# MED14 (Mediator of RNA polymerase II transcription subunit 14), Gallus gallus [A0A8V0XAD1]

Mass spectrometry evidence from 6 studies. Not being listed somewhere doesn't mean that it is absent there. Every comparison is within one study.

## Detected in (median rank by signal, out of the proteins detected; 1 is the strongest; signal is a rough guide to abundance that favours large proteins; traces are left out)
- liver: rank 1500 of 5300 (1 study)
- midbrain: rank 2400 of 5800 (1 study)
- bursa of Fabricius (Gallus gallus with Reticuloendotheliosis virus): rank 2800 of 5600 (1 study)
- DT40 cells: rank 2800 of 5100 (2 studies, 2400 to 3100)
- chondrogenic micromass culture: rank 3700 of 5900 (1 study)

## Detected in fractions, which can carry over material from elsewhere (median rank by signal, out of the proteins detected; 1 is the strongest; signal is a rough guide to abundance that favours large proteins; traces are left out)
- DT40 cells, chromatin: rank 1600 of 5700 (1 study)

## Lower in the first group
- chondrogenic micromass cultures from chicken embryonic limb bud chondroprogenitor cells; day 15 vs day 1 of chondrogenic culture: 2.1x (n=3)